## RSM19 (Small ribosomal subunit protein uS19m), Saccharomyces cerevisiae

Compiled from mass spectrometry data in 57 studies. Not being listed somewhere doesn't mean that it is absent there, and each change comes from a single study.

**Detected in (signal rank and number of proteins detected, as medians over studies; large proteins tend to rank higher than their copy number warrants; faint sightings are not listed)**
colonies | no. 990 of 2500 (1 study)
cultured cells | no. 1600 of 3700 (47 studies, middle half 1100 to 1900)
meiotic cells | no. 1700 of 2600 (1 study)

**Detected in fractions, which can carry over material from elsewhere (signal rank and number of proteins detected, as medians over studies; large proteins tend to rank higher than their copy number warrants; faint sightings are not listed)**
cultured cells, mitochondria | no. 260 of 2800 (3 studies, 180 to 310)
cultured cells, 3,000 g pellet | no. 730 of 3900 (1 study)
cultured cells, nucleus | no. 670 of 3300 (1 study)
cultured cells, 1,000 g pellet | no. 810 of 3900 (1 study)

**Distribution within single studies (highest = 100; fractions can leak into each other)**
fractions of cultured cells: 100 kDa filter retentate 100, 30 kDa filter retentate 2, 50 kDa filter retentate 2
fractions of cultured cells: 3,000 g pellet 100, 1,000 g pellet 77, 6,000 g pellet 24

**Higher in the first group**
ethanol vs glucose as carbon source, wild type, in Saccharomyces cerevisiae cells: 3.6x (n=4)

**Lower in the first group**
nitrogen limitation (C/N 50) vs carbon limitation, in Saccharomyces cerevisiae chemostat cultures at dilution rate 0.2 per hour: 1.3x (n=2)
2 h recovery vs YPE growth, wild type, in Saccharomyces cerevisiae cells: 1.7x (n=3)
10 h vs 0 h in sporulation medium, in diploid SK1 budding yeast cells: 2x (n=3)
prior heat shock vs no heat shock, 1 h glucose starvation with antimycin A, in haploid Saccharomyces cerevisiae cells grown in SCD medium: 1.7x (n=4)

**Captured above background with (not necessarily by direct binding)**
DestniID-Odc1 proximity labeling vs empty-vector control, in streptavidin pull-downs of desthiobiotin-labeled proteins from Saccharomyces cerevisiae cells: 5.8x (n=3)

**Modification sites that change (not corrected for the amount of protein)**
S84 phosphorylation (P53733): nitrogen starvation vs exponential growth, wild type, in Saccharomyces cerevisiae wild-type cells grown in synthetic dextrose complete medium: 11x lower (n=6)